== histidine kinase (ZMO1162), Zymomonas mobilis ==

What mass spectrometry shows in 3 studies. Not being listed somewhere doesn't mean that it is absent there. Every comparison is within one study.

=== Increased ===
cellobiose-adapted growth vs glucose growth [cell pellets of Zymomonas mobilis ZM4 expressing Caulobacter crescentus glycosyl hydrolase GH3]: 1.5-fold (n=3)
aerobic vs anaerobic growth, rich medium, growth phase [Zymomonas mobilis ZM4 cells grown in rich medium with glucose]: 2.2-fold (n=3)
aerobic vs anaerobic growth, rich medium, stationary phase [Zymomonas mobilis ZM4 cells grown in rich medium with glucose]: 2.2-fold (n=3)
0.3 M ethanol vs untreated minimal medium [Zymomonas mobilis ZM4 cultures grown anaerobically]: 3.2-fold (n=3)
0.6 M ethanol vs untreated minimal medium [Zymomonas mobilis ZM4 cultures grown anaerobically]: 3.2-fold (n=3)
0.8 M ethanol vs untreated minimal medium [Zymomonas mobilis ZM4 cultures grown anaerobically]: 2.3-fold (n=3)